**HexCer 18:1;O2/18:3**

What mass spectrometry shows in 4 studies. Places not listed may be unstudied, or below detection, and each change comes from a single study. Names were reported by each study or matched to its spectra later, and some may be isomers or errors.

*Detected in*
  T3M4 cells (Homo sapiens): 1 study
  liver (Mus musculus): 1 study
  liver tumor (Mus musculus): 1 study

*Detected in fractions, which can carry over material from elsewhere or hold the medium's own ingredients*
  SH-SY5Y cells, endolysosomes (Homo sapiens): 1 study

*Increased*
  alpha-eleostearic acid (50 uM, 24 h) vs vehicle, in TIFM, in mouse pancreatic ductal adenocarcinoma mPDAC1 cells cultured in tumor interstitial fluid medium (TIFM): quantified only in TIFM a-ESA (n=3)